Title: Sus scrofa Calcyclin-binding protein (CACYBP)

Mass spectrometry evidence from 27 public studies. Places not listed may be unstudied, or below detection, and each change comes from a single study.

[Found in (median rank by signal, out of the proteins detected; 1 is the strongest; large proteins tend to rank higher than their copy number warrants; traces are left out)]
left ventricle: no. 420 of 5000 (1 study)
artery: no. 290 of 2100 (1 study)
right ventricle: no. 460 of 5000 (1 study)
oocytes: no. 270 of 1700 (1 study)
left atrium: no. 500 of 5200 (1 study)
right atrium: no. 530 of 5200 (1 study)
IPEC-J2 cells (Sus scrofa with Salmonella enterica): no. 380 of 2100 (1 study)
IPEC-J2 cells: no. 410 of 2000 (1 study)
pancreatic ductal organoids: no. 820 of 8300 (1 study)
kidney: no. 620 of 3300 (1 study)
pituitary gland: no. 870 of 6400 (1 study)
cerebral cortex: no. 800 of 4600 (1 study)
peripheral blood mononuclear cells: no. 680 of 2800 (1 study)
anterior pituitary cells: no. 1000 of 6400 (1 study)
liver: no. 1000 of 5600 (1 study)
caudate nucleus: no. 1000 of 5100 (1 study)
lung: no. 790 of 2800 (2 studies, 260 to 1300)
airway leukocytes: no. 760 of 2400 (1 study)
lung lower lobe: no. 890 of 3200 (1 study)
lung upper lobe: no. 880 of 2900 (1 study)
pancreas: no. 1300 of 6500 (2 studies, 1000 to 1600)
lung: no. 1100 of 4200 (2 studies, 690 to 1600)
breast: no. 820 of 2200 (1 study)
fermented sausage (Sus scrofa with Lactococcus lactis): no. 830 of 1900 (1 study)
jejunum (Sus scrofa domesticus with Porcine epidemic diarrhea virus): no. 690 of 1300 (1 study)
endometrium: no. 1400 of 5100 (1 study)
longissimus dorsi muscle: no. 1500 of 5100 (1 study)
jejunum: no. 790 of 1300 (1 study)
granulosa cells: no. 1600 of 4300 (1 study)
heart left ventricle: no. 1400 of 3500 (1 study)
cecum: no. 1700 of 3500 (1 study)
skeletal muscle: no. 1600 of 3000 (1 study)
ileum: no. 1800 of 3300 (1 study)
stomach pylorus: no. 2000 of 3000 (1 study)
jejunum: no. 2300 of 3500 (1 study)
duodenum: no. 2400 of 3500 (1 study)

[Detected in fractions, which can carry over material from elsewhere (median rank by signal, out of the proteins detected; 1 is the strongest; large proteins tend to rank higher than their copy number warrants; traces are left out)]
small intestine, decellularized extracellular matrix: no. 170 of 730 (1 study)